# Drosophila melanogaster Dmel\CG9961 (Phosphoglycerate kinase)

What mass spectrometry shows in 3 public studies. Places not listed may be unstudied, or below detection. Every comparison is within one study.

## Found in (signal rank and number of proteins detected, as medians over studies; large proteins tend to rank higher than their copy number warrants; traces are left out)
• prepupa  no. 1900 of 6900 (1 study)
• whole body  no. 2000 of 4300 (2 studies, 810 to 3100)
• larva  no. 3400 of 5000 (1 study)